**Spindle and centriole-associated protein 1 (Spice1) in Rattus norvegicus**

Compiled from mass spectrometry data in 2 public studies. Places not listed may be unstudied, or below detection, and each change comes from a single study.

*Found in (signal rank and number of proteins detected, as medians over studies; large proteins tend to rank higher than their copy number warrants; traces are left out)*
- heart primordium; rank 5000 of 7200 (1 study)
- INS-1E cells; rank 6700 of 10000 (1 study)

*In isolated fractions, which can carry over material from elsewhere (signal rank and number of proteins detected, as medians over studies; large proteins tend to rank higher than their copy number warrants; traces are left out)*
- INS-1E cells, nucleus; rank 2500 of 9300 (1 study)

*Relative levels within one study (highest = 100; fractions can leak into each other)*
- fractions of INS-1E cells: nucleus 100, whole 12, cytoplasm 9, membranes 6

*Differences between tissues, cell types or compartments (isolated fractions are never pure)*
- Rattus norvegicus INS-1E cells; nucleus vs total lysate: 7.9× higher (n=3)